Rattus norvegicus Large ribosomal subunit protein eL37 (Rpl37)

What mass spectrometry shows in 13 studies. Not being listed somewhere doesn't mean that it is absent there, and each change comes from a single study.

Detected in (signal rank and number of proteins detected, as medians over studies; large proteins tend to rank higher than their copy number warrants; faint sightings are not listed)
- bone marrow mesenchymal stromal cells	rank 1000 of 7300 (1 study)
- INS-1E cells	rank 2200 of 10000 (1 study)
- cardiomyocytes	rank 1600 of 5500 (1 study)
- heart	rank 1900 of 4300 (2 studies, 940 to 2900)
- INS-1 832/13 cells	rank 2000 of 3200 (1 study)
- heart left ventricle	rank 2000 of 3400 (1 study)
- oligodendrocyte precursor cells	rank 2000 of 3400 (1 study)
- frontal cortex	rank 3200 of 5800 (2 studies)
- INS-1 cells	rank 3300 of 5000 (1 study)
- neurointermediate lobe of pituitary	rank 5200 of 7800 (1 study)

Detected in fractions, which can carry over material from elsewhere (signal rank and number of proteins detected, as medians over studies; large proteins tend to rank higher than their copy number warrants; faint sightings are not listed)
- INS-1E cells, membranes	rank 1600 of 9300 (1 study)
- INS-1E cells, nucleus	rank 2000 of 9300 (1 study)
- L6 myoblasts, membranes	rank 1800 of 6200 (1 study)

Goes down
- 3 days of differentiation vs undifferentiated myoblasts, in membrane-enriched fraction of rat L6 myoblast cell line differentiated into myotubes: 1.3-fold (n=3)
- 7-day myotubes vs undifferentiated myoblasts, in membrane-enriched fraction of rat L6 myoblast cell line differentiated into myotubes: 1.5-fold (n=3)